Title: A-kinase anchor protein 12 (Akap12) in Mus musculus (entries 1 to 228 of 457)

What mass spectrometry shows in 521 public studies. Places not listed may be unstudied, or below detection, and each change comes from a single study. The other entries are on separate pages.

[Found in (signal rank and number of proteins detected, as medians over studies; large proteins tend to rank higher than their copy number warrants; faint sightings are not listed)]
cortical astrocytes | no. 32 of 3900 (2 studies, 26 to 39)
bone marrow pro/pre-B cells | no. 54 of 4200 (1 study)
pericytes | no. 62 of 5000 (1 study)
renal proximal tubule cells | no. 41 of 2000 (1 study)
liver sinusoidal endothelial cells | no. 81 of 6500 (1 study)
embryo head | no. 87 of 7400 (1 study)
skin fibroblasts | no. 92 of 5400 (1 study)
cortical thymic epithelial cells | no. 99 of 2900 (1 study)
testis | no. 140 of 5200 (9 studies, middle half 120 to 300)
mammary xenograft tumor (Homo sapiens with Mus musculus) | no. 190 of 8100 (1 study)
mini-oocytes | no. 180 of 6000 (1 study)
cardiac endothelial cells | no. 110 of 2100 (1 study)
embryonic stem cells | no. 250 of 4900 (26 studies, middle half 170 to 420)
NSC-34 cells | no. 280 of 6300 (1 study)
peripheral nerve | no. 210 of 2900 (1 study)
sciatic nerve | no. 280 of 5500 (6 studies, 77 to 580)
full-grown oocytes | no. 230 of 3200 (2 studies, 120 to 350)
CLU177 cells | no. 280 of 4100 (1 study)
pluripotent stem cells | no. 360 of 7000 (1 study)
spinal cord neural stem cells | no. 320 of 5400 (1 study)
thalamus | no. 450 of 8800 (1 study)
podocytes | no. 360 of 5500 (2 studies, 38 to 680)
gastruloids | no. 340 of 5000 (1 study)
aortic arch | no. 210 of 1700 (1 study)
late 2-cell embryo | no. 370 of 5200 (2 studies, 330 to 400)
pre-B cells | no. 280 of 3000 (2 studies, 120 to 430)
diaphragm | no. 420 of 6100 (1 study)
liver endothelial cells | no. 340 of 4100 (1 study)
cortico-hippocampal neurons | no. 360 of 3800 (1 study)
intestinal smooth muscle | no. 180 of 960 (1 study)
late 1-cell embryo | no. 420 of 5200 (2 studies, 360 to 500)
mIMCD-3 cells | no. 420 of 5100 (2 studies, 280 to 560)
germinal vesicle oocytes | no. 370 of 3800 (2 studies, 330 to 410)
epididymal white adipose tissue | no. 420 of 4800 (5 studies, 170 to 1500)
fibroblasts | no. 490 of 6400 (2 studies, 300 to 670)
2-cell embryo | no. 270 of 1800 (2 studies, 160 to 380)
1-cell embryo | no. 290 of 2000 (2 studies, 110 to 470)
GT1-7 cells | no. 400 of 3700 (1 study)
tendon | no. 410 of 3600 (1 study)
MII oocytes | no. 430 of 3800 (4 studies, 190 to 450)
forebrain | no. 630 of 7600 (1 study)
CGR8 cells | no. 570 of 6000 (1 study)
bEnd.3 cells | no. 570 of 5300 (2 studies, 350 to 800)
embryonic fibroblasts | no. 560 of 5100 (22 studies, middle half 440 to 1100)
8-cell embryo | no. 350 of 1900 (4 studies, 200 to 680)
ventral tegmental area | no. 460 of 3200 (1 study)
4-cell embryo | no. 340 of 1700 (4 studies, 130 to 430)
Neuro-2a cells | no. 590 of 5200 (4 studies, 220 to 1200)
embryo | no. 610 of 5400 (2 studies, 320 to 900)
B16-F10 cells | no. 730 of 7400 (1 study)
neural progenitor cells | no. 600 of 4600 (2 studies, 340 to 860)
oocytes | no. 400 of 2000 (8 studies, middle half 280 to 540)
dorsal root ganglion | no. 800 of 7900 (3 studies, 75 to 930)
lung | no. 660 of 5400 (20 studies, middle half 400 to 830)
Purkinje cells | no. 460 of 2600 (1 study)
cardiac outflow tract | no. 720 of 6200 (1 study)
mesangial cells | no. 550 of 3500 (1 study)
gonadal adipose tissue | no. 740 of 6400 (1 study)
spleen B cells | no. 750 of 5900 (2 studies, 450 to 1000)
brainstem | no. 690 of 5000 (2 studies, 480 to 900)
kidney abscess (Mus musculus with Staphylococcus aureus) | no. 450 of 2100 (1 study)
metaphase II oocytes | no. 410 of 1600 (1 study)
neural stem cells | no. 650 of 4000 (3 studies, 500 to 1200)
glomeruli | no. 1000 of 9700 (1 study)
AML12 cells | no. 680 of 4100 (3 studies, 470 to 1100)
cochlea | no. 390 of 1300 (1 study)
blastocyst | no. 700 of 4200 (5 studies, 180 to 800)
kidney medullary cells | no. 700 of 4200 (1 study)
neuroblastoma tumor | no. 1000 of 8200 (2 studies, 610 to 1400)
calvarial osteoblasts | no. 780 of 4800 (1 study)
intestinal crypt (Paneth cell-enriched) | no. 360 of 1000 (1 study)
retinal progenitor cells | no. 810 of 4700 (1 study)
round spermatids | no. 930 of 6100 (2 studies, 580 to 1300)
oocytes and preimplantation embryos | no. 620 of 2600 (1 study)
alveolar type 2 cells | no. 750 of 3700 (1 study)
abscess interface (Mus musculus with Staphylococcus aureus) | no. 590 of 2200 (1 study)
visceral adipose tissue | no. 1000 of 6300 (2 studies, 680 to 1300)
head | no. 1000 of 5800 (1 study)
olfactory bulb | no. 710 of 2800 (1 study)
spleen | no. 1100 of 6600 (11 studies, middle half 450 to 1500)
muscle-tendon junction | no. 800 of 3400 (1 study)
forepaw | no. 820 of 3500 (1 study)
brain | no. 1000 of 5500 (38 studies, middle half 580 to 1700)
heart left ventricle | no. 980 of 4600 (4 studies, 580 to 1300)
back skin | no. 880 of 3600 (1 study)
intestinal villus | no. 470 of 1000 (1 study)
small intestine | no. 1100 of 5200 (1 study)
morula | no. 720 of 2400 (4 studies, 340 to 940)
circle of Willis | no. 930 of 4000 (1 study)
cultured hippocampal neurons | no. 990 of 4400 (1 study)
aorta | no. 960 of 4000 (4 studies, 660 to 1500)
tenocytes | no. 1200 of 6200 (1 study)
cortical neurons (Mus musculus with West Nile virus) | no. 1100 of 4800 (1 study)
blood plasma | no. 750 of 2400 (1 study)
intestine | no. 1300 of 7600 (3 studies, 1100 to 2600)
skin | no. 800 of 2700 (3 studies, 310 to 3000)
hypothalamus | no. 1100 of 5000 (8 studies, middle half 850 to 1400)
midbrain | no. 1100 of 5100 (1 study)
subcutaneous white adipose tissue | no. 1200 of 6100 (3 studies, 820 to 2200)
neocortex | no. 1100 of 5100 (1 study)
kidney glomerulus | no. 1500 of 8800 (1 study)
TtT/GF cells | no. 700 of 2000 (1 study)
cecum | no. 1000 of 4200 (1 study)
glomerular endothelial cells | no. 1000 of 4000 (1 study)
muscle | no. 960 of 3500 (2 studies, 820 to 1100)
NIH-3T3 cells | no. 1200 of 5300 (4 studies, 770 to 2800)
trachea | no. 590 of 1300 (1 study)
bone marrow stromal cells | no. 470 of 800 (1 study)
brain endothelial cells | no. 1100 of 4300 (5 studies, 610 to 2200)
large intestine | no. 1400 of 7300 (1 study)
thymus | no. 1600 of 7800 (3 studies, 910 to 1600)
spinal cord | no. 1000 of 3300 (5 studies, 730 to 1200)
subcutaneous adipose tissue | no. 1400 of 6200 (2 studies, 1100 to 1700)
mixed forebrain culture | no. 1000 of 3300 (1 study)
fetal liver HSPCs | no. 1100 of 3800 (1 study)
stomach | no. 1600 of 7700 (3 studies, 950 to 2700)
glomerulus | no. 1400 of 5100 (4 studies, 660 to 1700)
pancreatic epithelial cells | no. 1400 of 5400 (1 study)
kidney cortex | no. 800 of 1800 (1 study)
cerebellum | no. 1200 of 3600 (9 studies, middle half 870 to 1500)
E0771 cells | no. 1500 of 6000 (1 study)
proximal colon | no. 1500 of 5900 (1 study)
heart | no. 1200 of 3700 (29 studies, middle half 830 to 1500)
lung tumor | no. 1400 of 5000 (2 studies, 1300 to 1600)
small mesenteric artery | no. 680 of 1100 (1 study)
ileum | no. 1600 of 6100 (1 study)
spermatogonia | no. 1600 of 5900 (2 studies, 800 to 2400)
femur | no. 1700 of 6200 (1 study)
middle cerebral artery | no. 690 of 1100 (1 study)
cardiomyocytes | no. 1600 of 5800 (2 studies, 670 to 2600)
gonadal white adipocytes | no. 1900 of 7600 (1 study)
gonadal white adipose tissue | no. 700 of 1000 (1 study)
skeletal muscle | no. 1300 of 3800 (8 studies, middle half 870 to 2400)
cerebral cortex | no. 1600 of 5600 (12 studies, middle half 1200 to 1900)
lymph node fibroblastic reticular cells | no. 1200 of 2800 (1 study)
distal colon | no. 1700 of 6000 (1 study)
hepatoma cells | no. 2100 of 8600 (1 study)
cecal submucosal edema | no. 1000 of 2100 (1 study)
heart infarct border zone | no. 1200 of 2900 (1 study)
striatum | no. 1700 of 5400 (6 studies, 540 to 2500)
right atrium | no. 1700 of 5500 (2 studies, 1100 to 2300)
left ventricle | no. 1600 of 4900 (3 studies, 1300 to 2200)
lineage-negative bone marrow cells | no. 1500 of 4000 (1 study)
kidney | no. 1800 of 5800 (20 studies, middle half 1300 to 2500)
soleus muscle | no. 1600 of 4500 (6 studies, 800 to 2700)
corpus callosum | no. 1700 of 5100 (2 studies, 1600 to 1900)
forearm bone | no. 1900 of 6400 (1 study)
primary myoblasts | no. 1700 of 5000 (2 studies, 1700 to 1800)
left atrium | no. 1800 of 5300 (2 studies, 1100 to 2400)
prefrontal cortex | no. 1900 of 5600 (4 studies, 1300 to 2100)
astrocytes | no. 2100 of 6800 (2 studies, 550 to 3600)
adipose tissue | no. 2100 of 6500 (1 study)
pulmonary artery smooth muscle cells | no. 1200 of 2200 (1 study)
ovary | no. 2100 of 6900 (2 studies, 2000 to 2200)
cerebrospinal fluid | no. 1100 of 1900 (3 studies, 790 to 1300)
colon | no. 1700 of 4400 (8 studies, middle half 1300 to 2100)
thoracic aorta | no. 2300 of 7900 (1 study)
B cells | no. 2000 of 6000 (3 studies, 1200 to 2300)
pelvis | no. 2100 of 6100 (1 study)
iKras PDAC cells | no. 1900 of 5100 (1 study)
cortex | no. 2000 of 5400 (2 studies, 1400 to 2600)
posterior presomitic mesoderm | no. 2300 of 7400 (1 study)
neural retina | no. 2100 of 6200 (2 studies, 1200 to 3100)
C2C12 cells | no. 2100 of 6100 (2 studies, 1200 to 3100)
3T3-L1 adipocytes | no. 1500 of 3000 (1 study)
paw skin | no. 2400 of 6900 (2 studies, 2300 to 2400)
rectus femoris muscle | no. 1500 of 2700 (1 study)
sperm | no. 1900 of 4200 (3 studies, 1100 to 2600)
hippocampus | no. 2000 of 4800 (29 studies, middle half 1600 to 2400)
jejunum | no. 2400 of 6700 (2 studies, 2000 to 2700)
submandibular gland | no. 1800 of 3900 (1 study)
lung neutrophils | no. 1800 of 3800 (1 study)
brown adipose tissue | no. 2000 of 4700 (8 studies, middle half 600 to 2500)
embryonic cerebral cortex | no. 2400 of 6200 (2 studies, 1700 to 3000)
mammary tumor cells | no. 1600 of 2700 (1 study)
sublingual gland | no. 1900 of 3900 (1 study)
lung fibroblasts | no. 2600 of 7100 (1 study)
right ventricle | no. 2200 of 4900 (3 studies, 1400 to 2300)
calvaria | no. 2100 of 4600 (1 study)
MIN6 cells | no. 2900 of 8300 (1 study)
activated B cells | no. 2800 of 7800 (2 studies, 2300 to 3200)
somites | no. 2700 of 7500 (1 study)
small cell lung cancer cells | no. 2400 of 5700 (1 study)
cortical neurons | no. 2300 of 5500 (7 studies, 440 to 3400)
hepatocytes | no. 2400 of 5300 (2 studies, 1700 to 3000)
muscle stem cells | no. 2500 of 5900 (2 studies, 750 to 4200)
anterior presomitic mesoderm | no. 2900 of 7500 (1 study)
granulosa cells | no. 1900 of 3200 (1 study)
MH22a cells | no. 2600 of 6300 (1 study)
pancreas | no. 2900 of 7000 (3 studies, 130 to 5000)
hippocampal neurons | no. 3000 of 7300 (2 studies, 2800 to 3200)
tibialis anterior muscle | no. 2000 of 3000 (1 study)
retina | no. 2500 of 4600 (8 studies, middle half 2000 to 3000)
CD8+ T cells | no. 3000 of 6900 (3 studies, 2900 to 5200)
ML-1 cells | no. 3100 of 7100 (1 study)
liver | no. 2900 of 6000 (29 studies, middle half 1900 to 3500)
Y1 cells | no. 2200 of 3400 (1 study)
lens | no. 2100 of 3200 (1 study)
frontal cortex | no. 2400 of 4200 (1 study)
cultured microglia | no. 3200 of 7000 (1 study)
T cells | no. 3100 of 6100 (1 study)
gastrocnemius muscle | no. 2600 of 4100 (3 studies, 2200 to 3100)
bone marrow | no. 3500 of 7600 (2 studies, 3200 to 3800)
nucleus accumbens | no. 2900 of 5400 (1 study)
spermatocytes | no. 3400 of 7000 (1 study)
dentate gyrus | no. 2800 of 4700 (1 study)
cortical GFP-negative cells | no. 2800 of 4700 (1 study)
Th2 cells | no. 3600 of 7200 (1 study)
primary neurons | no. 3200 of 5000 (2 studies, 440 to 6000)
B16 cells | no. 3500 of 5600 (1 study)
pancreatic islets | no. 3700 of 5900 (3 studies, 1300 to 5400)
hematopoietic progenitor cells | no. 3900 of 6600 (1 study)

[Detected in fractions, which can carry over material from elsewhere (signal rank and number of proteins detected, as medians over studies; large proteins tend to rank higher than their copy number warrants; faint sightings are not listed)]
brain, RNA-bound proteins (XRNAX) | no. 14 of 670 (1 study)
embryonic fibroblasts, membranes | no. 46 of 3700 (1 study)
primary myoblasts, cytoplasm | no. 65 of 3800 (1 study)
pancreas, soluble fraction | no. 80 of 4000 (1 study)
embryonic fibroblasts, cytoplasm | no. 58 of 2000 (1 study)
astrocytes, culture medium | no. 77 of 3400 (1 study)
embryonic stem cells, cytosol | no. 98 of 3300 (1 study)
embryonic stem cells, cell surface | no. 94 of 1000 (1 study)
GT1-7 cells, light organelle pellet | no. 260 of 3500 (1 study)
testis, 80S ribosomes | no. 200 of 1400 (1 study)
lung, nuclear extract | no. 510 of 7400 (1 study)
GT1-7 cells, mitochondria | no. 350 of 3400 (1 study)
lung, insoluble fraction | no. 280 of 2000 (1 study)
small intestinal epithelial cells, cytosol | no. 440 of 4900 (1 study)
dermal fibroblasts, culture medium | no. 140 of 510 (1 study)
embryonic stem cells, nucleus | no. 390 of 3600 (2 studies, 120 to 650)